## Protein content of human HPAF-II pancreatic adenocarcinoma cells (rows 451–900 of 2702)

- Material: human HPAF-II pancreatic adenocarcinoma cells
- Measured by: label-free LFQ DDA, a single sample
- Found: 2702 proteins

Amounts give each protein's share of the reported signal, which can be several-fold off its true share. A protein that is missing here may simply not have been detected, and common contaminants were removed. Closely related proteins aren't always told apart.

Rank,Gene,Accession,Protein name,Amount (ppm)
451,JPT1,Q9UK76,Jupiter microtubule associated homolog 1,370
452,RNH1,P13489,Ribonuclease inhibitor,370
453,NUTF2,P61970,Nuclear transport factor 2,370
454,ITGA6,P23229,Integrin alpha-6,370
455,PEBP1,P30086,Phosphatidylethanolamine-binding protein 1,370
456,PSMA3,P25788,Proteasome subunit alpha type-3,370
457,TPD52L2,O43399,Tumor protein D54,370
458,APRT,P07741,Adenine phosphoribosyltransferase,370
459,ARPC5,O15511,Actin-related protein 2/3 complex subunit 5,370
460,UQCRC2,P22695,"Cytochrome b-c1 complex subunit 2, mitochondrial",370
461,XPO1,O14980,Exportin-1,360
462,RAC1/RAC3,P63000,Ras-related C3 botulinum toxin substrate 1,360
463,RPS25,P62851,Small ribosomal subunit protein eS25,360
464,SFN,P31947,14-3-3 protein sigma,360
465,HPRT1,P00492,Hypoxanthine-guanine phosphoribosyltransferase,360
466,S100A13,Q99584,Protein S100-A13,360
467,SRSF1,Q07955,Serine/arginine-rich splicing factor 1,360
468,SRSF3,P84103,Serine/arginine-rich splicing factor 3,360
469,TPT1,P13693,Translationally-controlled tumor protein,360
470,YWHAH,Q04917,14-3-3 protein eta,350
471,EIF2S2,P20042,Eukaryotic translation initiation factor 2 subunit 2,350
472,RAB11B/RAB11A,Q15907,Ras-related protein Rab-11B,350
473,VAPA,Q9P0L0,Vesicle-associated membrane protein-associated protein A,350
474,CNN2,Q99439,Calponin-2,350
475,DDB1,Q16531,DNA damage-binding protein 1,350
476,EHD1,Q9H4M9,EH domain-containing protein 1,350
477,SF3B3,Q15393,Splicing factor 3B subunit 3,350
478,RCN1,Q15293,Reticulocalbin-1,350
479,SF3B2,Q13435,Splicing factor 3B subunit 2,350
480,RPL7A,P62424,Large ribosomal subunit protein eL8,350
481,PSMD11,O00231,26S proteasome non-ATPase regulatory subunit 11,340
482,ATPAF1,Q5TC12,ATP synthase mitochondrial F1 complex assembly factor 1,340
483,NACA,E9PAV3,"Nascent polypeptide-associated complex subunit alpha, muscle-specific form",340
484,DDX1,Q92499,ATP-dependent RNA helicase DDX1,340
485,PDXK,O00764,Pyridoxal kinase,340
486,ECHS1,P30084,"Enoyl-CoA hydratase, mitochondrial",340
487,CDH1,P12830,Cadherin-1,340
488,RPS17,P08708,Small ribosomal subunit protein eS17,340
489,MAPRE1,Q15691,Microtubule-associated protein RP/EB family member 1,330
490,PSMC5,P62195,26S proteasome regulatory subunit 8,330
491,SUPT16H,Q9Y5B9,FACT complex subunit SPT16,330
492,RALY,Q9UKM9,RNA-binding protein Raly,330
493,CBX3,Q13185,Chromobox protein homolog 3,330
494,IARS1,P41252,"Isoleucine--tRNA ligase, cytoplasmic",330
495,HNRNPR,O43390,Heterogeneous nuclear ribonucleoprotein R,330
496,RAB1A,P62820,Ras-related protein Rab-1A,330
497,PRPF19,Q9UMS4,Pre-mRNA-processing factor 19,330
498,RPL17,P18621,Large ribosomal subunit protein uL22,330
499,SDHA,P31040,"Succinate dehydrogenase [ubiquinone] flavoprotein subunit, mitochondrial",330
500,RPLP1,P05386,Large ribosomal subunit protein P1,330
501,ERH,P84090,Enhancer of rudimentary homolog,330
502,RPL38,P63173,Large ribosomal subunit protein eL38,320
503,RPL27A,P46776,Large ribosomal subunit protein uL15,320
504,ALDH3A1,P30838,"Aldehyde dehydrogenase, dimeric NADP-preferring",320
505,UBE2V1,Q13404,Ubiquitin-conjugating enzyme E2 variant 1,320
506,FERMT1,Q9BQL6,Fermitin family homolog 1,320
507,CD59,P13987,CD59 glycoprotein,320
508,TJP2,Q9UDY2,Tight junction protein 2,320
509,RAB10,P61026,Ras-related protein Rab-10,320
510,ATP5PO,P48047,"ATP synthase peripheral stalk subunit OSCP, mitochondrial",320
511,SEPTIN7,Q16181,Septin-7,320
512,DLST,P36957,"Dihydrolipoyllysine-residue succinyltransferase component of 2-oxoglutarate dehydrogenase complex, mitochondrial",310
513,H3C15/H3-4/H3-3A/…,Q71DI3,Histone H3.2,310
514,TUBA1C,Q9BQE3,Tubulin alpha-1C chain,310
515,AP1B1,Q10567,AP-1 complex subunit beta-1,310
516,GSPT1,P15170,Eukaryotic peptide chain release factor GTP-binding subunit ERF3A,310
517,NARS1,O43776,"Asparagine--tRNA ligase, cytoplasmic",310
518,EGFR,P00533,Epidermal growth factor receptor,310
519,RPL13,P26373,Large ribosomal subunit protein eL13,310
520,DNM2,P50570,Dynamin-2,310
521,ARF4,P18085,ADP-ribosylation factor 4,310
522,GSN,P06396,Gelsolin,310
523,HSP90AB2P,Q58FF8,Putative heat shock protein HSP 90-beta 2,310
524,TTLL12,Q14166,Tubulin--tyrosine ligase-like protein 12,300
525,APMAP,Q9HDC9,Adipocyte plasma membrane-associated protein,300
526,RPS28,P62857,Small ribosomal subunit protein eS28,300
527,S100A16,Q96FQ6,Protein S100-A16,300
528,MAP4,P27816,Microtubule-associated protein 4,300
529,ARHGAP1,Q07960,Rho GTPase-activating protein 1,300
530,FBL,P22087,rRNA 2'-O-methyltransferase fibrillarin,300
531,SNRPB/SNRPN,P14678,Small nuclear ribonucleoprotein-associated proteins B and B',300
532,ADH5,P11766,Alcohol dehydrogenase class-3,300
533,EIF3E,P60228,Eukaryotic translation initiation factor 3 subunit E,300
534,HSD17B4,P51659,Peroxisomal multifunctional enzyme type 2,300
535,PSMD1,Q99460,26S proteasome non-ATPase regulatory subunit 1,300
536,BOLA2,Q9H3K6,BolA-like protein 2,300
537,SSRP1,Q08945,FACT complex subunit SSRP1,300
538,FDPS,P14324,Farnesyl pyrophosphate synthase,300
539,ACADVL,P49748,"Very long-chain specific acyl-CoA dehydrogenase, mitochondrial",300
540,CALU,O43852,Calumenin,290
541,LASP1,Q14847,LIM and SH3 domain protein 1,290
542,PPP2CA,P67775,Serine/threonine-protein phosphatase 2A catalytic subunit alpha isoform,290
543,CDC37,Q16543,Hsp90 co-chaperone Cdc37,290
544,SLC25A24,Q6NUK1,Mitochondrial adenyl nucleotide antiporter SLC25A24,290
545,DYNLL1,P63167,"Dynein light chain 1, cytoplasmic",290
546,BSG,P35613,Basigin,290
547,FARSB,Q9NSD9,Phenylalanine--tRNA ligase beta subunit,290
548,RPL31,P62899,Large ribosomal subunit protein eL31,290
549,KHDRBS1,Q07666,"KH domain-containing, RNA-binding, signal transduction-associated protein 1",290
550,LYZ,P61626,Lysozyme C,290
551,YARS1,P54577,"Tyrosine--tRNA ligase, cytoplasmic",290
552,SRSF6,Q13247,Serine/arginine-rich splicing factor 6,290
553,B2M,P61769,Beta-2-microglobulin,290
554,AHNAK2,Q8IVF2,Protein AHNAK2,290
555,TBCA,O75347,Tubulin-specific chaperone A,290
556,COX4I1,P13073,"Cytochrome c oxidase subunit 4 isoform 1, mitochondrial",290
557,ELOB,Q15370,Elongin-B,280
558,MARS1,P56192,"Methionine--tRNA ligase, cytoplasmic",280
559,HSD17B10,Q99714,3-hydroxyacyl-CoA dehydrogenase type-2,280
560,RPS15,P62841,Small ribosomal subunit protein uS19,280
561,RPS26/RPS26P11,P62854,Small ribosomal subunit protein eS26,280
562,POP1,Q99575,Ribonucleases P/MRP protein subunit POP1,280
563,ESYT1,Q9BSJ8,Extended synaptotagmin-1,280
564,RPS5,P46782,Small ribosomal subunit protein uS7,280
565,NAP1L1,P55209,Nucleosome assembly protein 1-like 1,280
566,HLA-A,P04439,"HLA class I histocompatibility antigen, A alpha chain",280
567,F3,P13726,Tissue factor,270
568,H2AZ2/H2AZ1,Q71UI9,Histone H2A.V,270
569,CORO1C,Q9ULV4,Coronin-1C,270
570,ERP29,P30040,Endoplasmic reticulum resident protein 29,270
571,NSUN2,Q08J23,RNA cytosine C(5)-methyltransferase NSUN2,270
572,NSFL1C,Q9UNZ2,NSFL1 cofactor p47,270
573,TACSTD2,P09758,Tumor-associated calcium signal transducer 2,270
574,PRPF8,Q6P2Q9,Pre-mRNA-processing-splicing factor 8,270
575,DDT/DDTL,P30046,D-dopachrome decarboxylase,270
576,TNPO1,Q92973,Transportin-1,270
577,CDC42,P60953,Cell division control protein 42 homolog,270
578,ANXA10,Q9UJ72,Annexin A10,270
579,U2AF2,P26368,Splicing factor U2AF 65 kDa subunit,270
580,PSMC4,P43686,26S proteasome regulatory subunit 6B,260
581,NHERF1,O14745,Na(+)/H(+) exchange regulatory cofactor NHE-RF1,260
582,ACAA2,P42765,"3-ketoacyl-CoA thiolase, mitochondrial",260
583,VPS35,Q96QK1,Vacuolar protein sorting-associated protein 35,260
584,GLS,O94925,"Glutaminase kidney isoform, mitochondrial",260
585,CYB5B,O43169,Cytochrome b5 type B,260
586,SNRNP70,P08621,U1 small nuclear ribonucleoprotein 70 kDa,260
587,BZW1,Q7L1Q6,eIF5-mimic protein 2,260
588,BTF3,P20290,Transcription factor BTF3,260
589,SLC2A1,P11166,"Solute carrier family 2, facilitated glucose transporter member 1",260
590,MCM4,P33991,DNA replication licensing factor MCM4,260
591,ATP5F1C,P36542,"ATP synthase F(1) complex subunit gamma, mitochondrial",260
592,SF3A1,Q15459,Splicing factor 3A subunit 1,260
593,SULT1A4,P50224,Sulfotransferase 1A4,260
594,TJP1,Q07157,Tight junction protein 1,260
595,GPD2,P43304,"Glycerol-3-phosphate dehydrogenase, mitochondrial",250
596,TPR,P12270,Nucleoprotein TPR,250
597,AKR1B1,P15121,Aldo-keto reductase family 1 member B1,250
598,RPL21,P46778,Large ribosomal subunit protein eL21,250
599,CAPZA2,P47755,F-actin-capping protein subunit alpha-2,250
600,GOT1,P17174,"Aspartate aminotransferase, cytoplasmic",250
601,INF2,Q27J81,Inverted formin-2,250
602,MUC1,P15941,Mucin-1,250
603,TRIM25,Q14258,E3 ubiquitin/ISG15 ligase TRIM25,250
604,SRSF7,Q16629,Serine/arginine-rich splicing factor 7,250
605,GLO1,Q04760,Lactoylglutathione lyase,250
606,GGCT,O75223,Gamma-glutamylcyclotransferase,250
607,SLIRP,Q9GZT3,"SRA stem-loop-interacting RNA-binding protein, mitochondrial",250
608,ACO2,Q99798,"Aconitate hydratase, mitochondrial",250
609,PCK2,Q16822,"Phosphoenolpyruvate carboxykinase [GTP], mitochondrial",250
610,LMO7,Q8WWI1,LIM domain only protein 7,250
611,FABP5,Q01469,Fatty acid-binding protein 5,250
612,GNAI2,P04899,Guanine nucleotide-binding protein G(i) subunit alpha-2,240
613,BPNT1,O95861,"3'(2'),5'-bisphosphate nucleotidase 1",240
614,GNB1,P62873,Guanine nucleotide-binding protein G(I)/G(S)/G(T) subunit beta-1,240
615,EFHD2,Q96C19,EF-hand domain-containing protein D2,240
616,EIF5,P55010,Eukaryotic translation initiation factor 5,240
617,S100A14,Q9HCY8,Protein S100-A14,240
618,DNAJA1,P31689,DnaJ homolog subfamily A member 1,240
619,MACROH2A1,O75367,Core histone macro-H2A.1,240
620,SPATS2L,Q9NUQ6,SPATS2-like protein,240
621,NCEH1,Q6PIU2,Neutral cholesterol ester hydrolase 1,240
622,ISG15,P05161,Ubiquitin-like protein ISG15,240
623,GDI1,P31150,Rab GDP dissociation inhibitor alpha,240
624,RPS29,P62273,Small ribosomal subunit protein uS14,240
625,RTCB,Q9Y3I0,RNA-splicing ligase RtcB homolog,240
626,NASP,P49321,Nuclear autoantigenic sperm protein,240
627,CD2AP,Q9Y5K6,CD2-associated protein,240
628,GLRX3,O76003,Glutaredoxin-3,240
629,MYO1C,O00159,Unconventional myosin-Ic,240
630,ST13/ST13P4/ST13P5,P50502,Hsc70-interacting protein,240
631,PDLIM7,Q9NR12,PDZ and LIM domain protein 7,240
632,EIF3L,Q9Y262,Eukaryotic translation initiation factor 3 subunit L,240
633,DNAJB1,P25685,DnaJ homolog subfamily B member 1,230
634,LMNB2,Q03252,Lamin-B2,230
635,LRRC59,Q96AG4,Leucine-rich repeat-containing protein 59,230
636,FHL2,Q14192,Four and a half LIM domains protein 2,230
637,SFXN1,Q9H9B4,Sideroflexin-1,230
638,RCC1,P18754,Regulator of chromosome condensation,230
639,UPF1,Q92900,Regulator of nonsense transcripts 1,230
640,LMAN1,P49257,Protein ERGIC-53,230
641,EIF2AK2,P19525,"Interferon-induced, double-stranded RNA-activated protein kinase",230
642,CNPY2,Q9Y2B0,Protein canopy homolog 2,230
643,MISP,Q8IVT2,Mitotic interactor and substrate of PLK1,230
644,CNBP,P62633,CCHC-type zinc finger nucleic acid binding protein,230
645,LARS1,Q9P2J5,"Leucine--tRNA ligase, cytoplasmic",230
646,ATL3,Q6DD88,Atlastin-3,230
647,PUF60,Q9UHX1,Poly(U)-binding-splicing factor PUF60,230
648,CSDE1,O75534,Cold shock domain-containing protein E1,230
649,SNRPF,P62306,Small nuclear ribonucleoprotein F,230
650,PSMB4,P28070,Proteasome subunit beta type-4,220
651,RAB6A,P20340,Ras-related protein Rab-6A,220
652,RAP1B/RAP1BL,P61224,Ras-related protein Rap-1b,220
653,DIAPH1,O60610,Protein diaphanous homolog 1,220
654,FBP1,P09467,"Fructose-1,6-bisphosphatase 1",220
655,PSMD4,P55036,26S proteasome non-ATPase regulatory subunit 4,220
656,TMED10,P49755,Transmembrane emp24 domain-containing protein 10,220
657,MTCH2,Q9Y6C9,Mitochondrial carrier homolog 2,220
658,BANF1,O75531,Barrier-to-autointegration factor,220
659,POF1B,Q8WVV4,Protein POF1B,220
660,C1QBP,Q07021,"Complement component 1 Q subcomponent-binding protein, mitochondrial",220
661,MMP7,P09237,Matrilysin,220
662,STRAP,Q9Y3F4,Serine-threonine kinase receptor-associated protein,220
663,DHX15,O43143,ATP-dependent RNA helicase DHX15,220
664,EIF4B,P23588,Eukaryotic translation initiation factor 4B,220
665,EIF3D,O15371,Eukaryotic translation initiation factor 3 subunit D,220
666,DDX6,P26196,Probable ATP-dependent RNA helicase DDX6,220
667,FH,P07954,"Fumarate hydratase, mitochondrial",220
668,COX5B,P10606,"Cytochrome c oxidase subunit 5B, mitochondrial",220
669,MAP2K1,Q02750,Dual specificity mitogen-activated protein kinase kinase 1,220
670,RBBP7,Q16576,Histone-binding protein RBBP7,220
671,EIF2A,Q9BY44,Eukaryotic translation initiation factor 2A,220
672,CSNK2A1/CSNK2A3,P68400,Casein kinase II subunit alpha,210
673,GNB2,P62879,Guanine nucleotide-binding protein G(I)/G(S)/G(T) subunit beta-2,210
674,EFTUD2,Q15029,116 kDa U5 small nuclear ribonucleoprotein component,210
675,EIF5B,O60841,Eukaryotic translation initiation factor 5B,210
676,TUBA4A,P68366,Tubulin alpha-4A chain,210
677,AP2B1,P63010,AP-2 complex subunit beta,210
678,SH3BGRL3,Q9H299,SH3 domain-binding glutamic acid-rich-like protein 3,210
679,PSAT1,Q9Y617,Phosphoserine aminotransferase,210
680,FEN1,P39748,Flap endonuclease 1,210
681,ACAT2,Q9BWD1,"Acetyl-CoA acetyltransferase, cytosolic",210
682,DPP3,Q9NY33,Dipeptidyl peptidase 3,210
683,RPL23,P62829,Large ribosomal subunit protein uL14,210
684,GTF2I,P78347,General transcription factor II-I,210
685,HSD17B12,Q53GQ0,Very-long-chain 3-oxoacyl-CoA reductase,210
686,GSS,P48637,Glutathione synthetase,210
687,SUB1,P53999,Activated RNA polymerase II transcriptional coactivator p15,210
688,MAT2A,P31153,S-adenosylmethionine synthase isoform type-2,210
689,SEPTIN11,Q9NVA2,Septin-11,210
690,MYL1/MYL3,P05976,"Myosin light chain 1/3, skeletal muscle isoform",210
691,VDAC3,Q9Y277,Non-selective voltage-gated ion channel VDAC3,210
692,ACY1,Q03154,Aminoacylase-1,210
693,ITPR3,Q14573,"Inositol 1,4,5-trisphosphate-gated calcium channel ITPR3",210
694,DEK,P35659,Protein DEK,210
695,PRMT5,O14744,Protein arginine N-methyltransferase 5,200
696,PXN,P49023,Paxillin,200
697,CAPRIN1,Q14444,Caprin-1,200
698,RAD23B,P54727,UV excision repair protein RAD23 homolog B,200
699,PGM1,P36871,Phosphoglucomutase-1,200
700,PFKL,P17858,"ATP-dependent 6-phosphofructokinase, liver type",200
701,APOL2,Q9BQE5,Apolipoprotein L2,200
702,SRP14,P37108,Signal recognition particle 14 kDa protein,200
703,SNU13,P55769,NHP2-like protein 1,200
704,AKR1B10,O60218,Aldo-keto reductase family 1 member B10,200
705,SUMO1,P63165,Small ubiquitin-related modifier 1,200
706,RAB7A,P51149,Ras-related protein Rab-7a,200
707,PSMA2,P25787,Proteasome subunit alpha type-2,200
708,PKP3,Q9Y446,Plakophilin-3,200
709,TMOD3,Q9NYL9,Tropomodulin-3,200
710,PSMB2,P49721,Proteasome subunit beta type-2,200
711,RAB27B,O00194,Ras-related protein Rab-27B,200
712,GDA,Q9Y2T3,Guanine deaminase,200
713,SNAP23,O00161,Synaptosomal-associated protein 23,200
714,LBR,Q14739,Delta(14)-sterol reductase LBR,200
715,PARP1,P09874,Poly [ADP-ribose] polymerase 1,200
716,VAPB,O95292,Vesicle-associated membrane protein-associated protein B/C,200
717,RPL36,Q9Y3U8,Large ribosomal subunit protein eL36,200
718,FDFT1,P37268,Squalene synthase,200
719,DDOST,P39656,Dolichyl-diphosphooligosaccharide--protein glycosyltransferase 48 kDa subunit,200
720,SCFD1,Q8WVM8,Sec1 family domain-containing protein 1,200
721,NUDT5,Q9UKK9,ADP-sugar pyrophosphatase,200
722,RBM25,P49756,RNA-binding protein 25,190
723,CDV3,Q9UKY7,Protein CDV3 homolog,190
724,RAB2A/RAB2B,P61019,Ras-related protein Rab-2A,190
725,TSPAN8,P19075,Tetraspanin-8,190
726,SARNP,P82979,SAP domain-containing ribonucleoprotein,190
727,ZYX,Q15942,Zyxin,190
728,DDX21,Q9NR30,Nucleolar RNA helicase 2,190
729,TXNL1,O43396,Thioredoxin-like protein 1,190
730,FAM120A,Q9NZB2,Constitutive coactivator of PPAR-gamma-like protein 1,190
731,SCRN1,Q12765,Secernin-1,190
732,CYC1,P08574,"Cytochrome c1, heme protein, mitochondrial",190
733,ETF1,P62495,Eukaryotic peptide chain release factor subunit 1,190
734,CDC42BPB,Q9Y5S2,Serine/threonine-protein kinase MRCK beta,180
735,XPNPEP1,Q9NQW7,Xaa-Pro aminopeptidase 1,180
736,LMAN2,Q12907,Vesicular integral-membrane protein VIP36,180
737,NDUFAB1,O14561,"Acyl carrier protein, mitochondrial",180
738,PAFAH1B2,P68402,Platelet-activating factor acetylhydrolase IB subunit alpha2,180
739,DYNC1I2,Q13409,Cytoplasmic dynein 1 intermediate chain 2,180
740,VPS29,Q9UBQ0,Vacuolar protein sorting-associated protein 29,180
741,TRIP6,Q15654,Thyroid receptor-interacting protein 6,180
742,IPO7,O95373,Importin-7,180
743,PFKM,P08237,"ATP-dependent 6-phosphofructokinase, muscle type",180
744,FUBP3,Q96I24,Far upstream element-binding protein 3,180
745,UGGT1,Q9NYU2,UDP-glucose:glycoprotein glucosyltransferase 1,180
746,CSRP1,P21291,Cysteine and glycine-rich protein 1,180
747,DNAJA2,O60884,DnaJ homolog subfamily A member 2,180
748,PRPS1,P60891,Ribose-phosphate pyrophosphokinase 1,180
749,CHMP4B,Q9H444,Charged multivesicular body protein 4b,180
750,TMX1,Q9H3N1,Thioredoxin-related transmembrane protein 1,180
751,PSMD13,Q9UNM6,26S proteasome non-ATPase regulatory subunit 13,180
752,SRSF2,Q01130,Serine/arginine-rich splicing factor 2,180
753,SNRNP200,O75643,U5 small nuclear ribonucleoprotein 200 kDa helicase,180
754,HNRNPH3,P31942,Heterogeneous nuclear ribonucleoprotein H3,180
755,UGP2,Q16851,UTP--glucose-1-phosphate uridylyltransferase,180
756,ABHD14B,Q96IU4,Putative protein-lysine deacylase ABHD14B,180
757,ESD,P10768,S-formylglutathione hydrolase,180
758,USO1,O60763,General vesicular transport factor p115,180
759,NIBAN2,Q96TA1,Protein Niban 2,180
760,SUGT1,Q9Y2Z0,Protein SGT1 homolog,180
761,PGRMC1,O00264,Membrane-associated progesterone receptor component 1,170
762,TSN,Q15631,Translin,170
763,SORD,Q00796,Sorbitol dehydrogenase,170
764,DAZAP1,Q96EP5,DAZ-associated protein 1,170
765,MCM2,P49736,DNA replication licensing factor MCM2,170
766,VASP,P50552,Vasodilator-stimulated phosphoprotein,170
767,SSBP1,Q04837,"Single-stranded DNA-binding protein, mitochondrial",170
768,PSMD6,Q15008,26S proteasome non-ATPase regulatory subunit 6,170
769,SAFB,Q15424,Scaffold attachment factor B1,170
770,ASNS,P08243,Asparagine synthetase [glutamine-hydrolyzing],170
771,AKR7A3,O95154,Aldo-keto reductase family 7 member A3,170
772,CAB39,Q9Y376,Calcium-binding protein 39,170
773,NT5E,P21589,5'-nucleotidase,170
774,CALB2,P22676,Calretinin,170
775,SBDS,Q9Y3A5,Ribosome maturation protein SBDS,170
776,CRYZ,Q08257,Quinone oxidoreductase,170
777,ELAVL1,Q15717,ELAV-like protein 1,170
778,AIFM1,O95831,"Apoptosis-inducing factor 1, mitochondrial",170
779,SCP2,P22307,Sterol carrier protein 2,170
780,APEH,P13798,Acylamino-acid-releasing enzyme,170
781,PPM1G,O15355,Protein phosphatase 1G,170
782,ITPA,Q9BY32,Inosine triphosphate pyrophosphatase,170
783,IGF2BP3,O00425,Insulin-like growth factor 2 mRNA-binding protein 3,170
784,SRRM2,Q9UQ35,Serine/arginine repetitive matrix protein 2,170
785,RBBP4,Q09028,Histone-binding protein RBBP4,170
786,ALDH18A1,P54886,Delta-1-pyrroline-5-carboxylate synthase,170
787,BAIAP2L1,Q9UHR4,BAR/IMD domain-containing adapter protein 2-like 1,170
788,RBM3,P98179,RNA-binding protein 3,170
789,HNRNPUL1,Q9BUJ2,Heterogeneous nuclear ribonucleoprotein U-like protein 1,170
790,IL18,Q14116,Interleukin-18,170
791,MACF1,Q9UPN3,"Microtubule-actin cross-linking factor 1, isoforms 1/2/3/4/5",170
792,ATP5PB,P24539,"ATP synthase peripheral stalk subunit b, mitochondrial",170
793,PSMD12,O00232,26S proteasome non-ATPase regulatory subunit 12,170
794,PRMT1,Q99873,Protein arginine N-methyltransferase 1,170
795,IGF2BP2,Q9Y6M1,Insulin-like growth factor 2 mRNA-binding protein 2,170
796,ABCE1,P61221,ATP-binding cassette sub-family E member 1,170
797,GNPNAT1,Q96EK6,Glucosamine 6-phosphate N-acetyltransferase,170
798,STAU1,O95793,Double-stranded RNA-binding protein Staufen homolog 1,160
799,TMED9,Q9BVK6,Transmembrane emp24 domain-containing protein 9,160
800,CARHSP1,Q9Y2V2,Calcium-regulated heat-stable protein 1,160
801,ADSS2,P30520,Adenylosuccinate synthetase isozyme 2,160
802,THRAP3,Q9Y2W1,Thyroid hormone receptor-associated protein 3,160
803,RBM14,Q96PK6,RNA-binding protein 14,160
804,EIF4G2,P78344,Eukaryotic translation initiation factor 4 gamma 2,160
805,PSMD3,O43242,26S proteasome non-ATPase regulatory subunit 3,160
806,RPL8,P62917,Large ribosomal subunit protein uL2,160
807,CDK1,P06493,Cyclin-dependent kinase 1,160
808,U2AF1,Q01081,Splicing factor U2AF 35 kDa subunit,160
809,CHORDC1,Q9UHD1,Cysteine and histidine-rich domain-containing protein 1,160
810,ELOC,Q15369,Elongin-C,160
811,PPA2,Q9H2U2,"Inorganic pyrophosphatase 2, mitochondrial",160
812,TECR,Q9NZ01,Very-long-chain enoyl-CoA reductase,160
813,ECH1,Q13011,"Delta(3,5)-Delta(2,4)-dienoyl-CoA isomerase, mitochondrial",160
814,MCM7,P33993,DNA replication licensing factor MCM7,160
815,MCTS1,Q9ULC4,Malignant T-cell-amplified sequence 1,160
816,ANXA7,P20073,Annexin A7,160
817,ALDH3A2,P51648,Aldehyde dehydrogenase family 3 member A2,160
818,NOP58,Q9Y2X3,Nucleolar protein 58,160
819,GOLM1,Q8NBJ4,Golgi membrane protein 1,160
820,OGDH,Q02218,2-oxoglutarate dehydrogenase complex component E1,160
821,PCMT1,P22061,Protein-L-isoaspartate(D-aspartate) O-methyltransferase,160
822,ACAA1,P09110,"3-ketoacyl-CoA thiolase, peroxisomal",160
823,FARSA,Q9Y285,Phenylalanine--tRNA ligase alpha subunit,160
824,PSMB3,P49720,Proteasome subunit beta type-3,160
825,ACSL3,O95573,Fatty acid CoA ligase Acsl3,160
826,RPS10/RPS10P5,P46783,Small ribosomal subunit protein eS10,160
827,ARPC4,P59998,Actin-related protein 2/3 complex subunit 4,160
828,PSMB7,Q99436,Proteasome subunit beta type-7,160
829,SRRT,Q9BXP5,Serrate RNA effector molecule homolog,160
830,ADAR,P55265,Double-stranded RNA-specific adenosine deaminase,160
831,DENR,O43583,Density-regulated protein,160
832,ADAM9,Q13443,Disintegrin and metalloproteinase domain-containing protein 9,160
833,COX5A,P20674,"Cytochrome c oxidase subunit 5A, mitochondrial",160
834,SNRPD1,P62314,Small nuclear ribonucleoprotein Sm D1,160
835,TWF1,Q12792,Twinfilin-1,150
836,HARS1,P12081,"Histidine--tRNA ligase, cytoplasmic",150
837,NUDC,Q9Y266,Nuclear migration protein nudC,150
838,ATP1B1,P05026,Sodium/potassium-transporting ATPase subunit beta-1,150
839,EIF3K,Q9UBQ5,Eukaryotic translation initiation factor 3 subunit K,150
840,DNPEP,Q9ULA0,Aspartyl aminopeptidase,150
841,RPL13A/RPL13AP3,P40429,Large ribosomal subunit protein uL13,150
842,EIF3G,O75821,Eukaryotic translation initiation factor 3 subunit G,150
843,PFDN2,Q9UHV9,Prefoldin subunit 2,150
844,EVPL,Q92817,Envoplakin,150
845,NOP56,O00567,Nucleolar protein 56,150
846,DNAJB11,Q9UBS4,DnaJ homolog subfamily B member 11,150
847,ATOX1,O00244,Copper transport protein ATOX1,150
848,PDHB,P11177,"Pyruvate dehydrogenase E1 component subunit beta, mitochondrial",150
849,MTPN,P58546,Myotrophin,150
850,DECR1,Q16698,"2,4-dienoyl-CoA reductase [(3E)-enoyl-CoA-producing], mitochondrial",150
851,RPS24,P62847,Small ribosomal subunit protein eS24,150
852,GALE,Q14376,UDP-glucose 4-epimerase,150
853,PGLS,O95336,6-phosphogluconolactonase,150
854,RALB,P11234,Ras-related protein Ral-B,150
855,PPP2R2A,P63151,Serine/threonine-protein phosphatase 2A 55 kDa regulatory subunit B alpha isoform,150
856,FAU,P62861,Ubiquitin-like FUBI-ribosomal protein eS30 fusion protein,150
857,ANP32B,Q92688,Acidic leucine-rich nuclear phosphoprotein 32 family member B,150
858,GPRC5A,Q8NFJ5,Retinoic acid-induced protein 3,150
859,PFAS,O15067,Phosphoribosylformylglycinamidine synthase,150
860,DBNL,Q9UJU6,Drebrin-like protein,150
861,RCC2,Q9P258,Protein RCC2,150
862,AKR1A1,P14550,Aldo-keto reductase family 1 member A1,150
863,RPL26L1,Q9UNX3,Ribosomal protein uL24-like,150
864,RAB1B,Q9H0U4,Ras-related protein Rab-1B,150
865,MYO6,Q9UM54,Unconventional myosin-VI,150
866,TOMM34,Q15785,Mitochondrial import receptor subunit TOM34,150
867,EIF4A3,P38919,Eukaryotic initiation factor 4A-III,150
868,UBAP2L,Q14157,Ubiquitin-associated protein 2-like,150
869,CPNE3,O75131,Copine-3,150
870,HIBADH,P31937,"3-hydroxyisobutyrate dehydrogenase, mitochondrial",150
871,VAT1,Q99536,Synaptic vesicle membrane protein VAT-1 homolog,150
872,ACAT1,P24752,"Acetyl-CoA acetyltransferase, mitochondrial",150
873,COPE,O14579,Coatomer subunit epsilon,150
874,DDAH1,O94760,"N(G),N(G)-dimethylarginine dimethylaminohydrolase 1",150
875,ALDH9A1,P49189,4-trimethylaminobutyraldehyde dehydrogenase,150
876,GLOD4,Q9HC38,Glyoxalase domain-containing protein 4,150
877,EIF3F,O00303,Eukaryotic translation initiation factor 3 subunit F,140
878,EPS8L2,Q9H6S3,Epidermal growth factor receptor kinase substrate 8-like protein 2,140
879,PDHA1,P08559,"Pyruvate dehydrogenase E1 component subunit alpha, somatic form, mitochondrial",140
880,SARG,Q9BW04,Specifically androgen-regulated gene protein,140
881,LAMP1,P11279,Lysosome-associated membrane glycoprotein 1,140
882,RANBP2,P49792,E3 SUMO-protein ligase RanBP2,140
883,KPNA4,O00629,Importin subunit alpha-3,140
884,GRPEL1,Q9HAV7,"GrpE protein homolog 1, mitochondrial",140
885,TXNDC17,Q9BRA2,Thioredoxin domain-containing protein 17,140
886,RANGAP1,P46060,Ran GTPase-activating protein 1,140
887,NAPRT,Q6XQN6,Nicotinate phosphoribosyltransferase,140
888,GSTK1,Q9Y2Q3,Glutathione S-transferase kappa 1,140
889,XRN2,Q9H0D6,5'-3' exoribonuclease 2,140
890,PRDX4,Q13162,Peroxiredoxin-4,140
891,LUC7L2,Q9Y383,Putative RNA-binding protein Luc7-like 2,140
892,ADIRF,Q15847,Adipogenesis regulatory factor,140
893,PON2,Q15165,Serum paraoxonase/arylesterase 2,140
894,RPL37A,P61513,Large ribosomal subunit protein eL43,140
895,NUCB1,Q02818,Nucleobindin-1,140
896,BCLAF1,Q9NYF8,Bcl-2-associated transcription factor 1,140
897,OCIAD2,Q56VL3,OCIA domain-containing protein 2,140
898,CTPS1,P17812,CTP synthase 1,140
899,PKP2,Q99959,Plakophilin-2,140
900,RPL18A,Q02543,Large ribosomal subunit protein eL20,140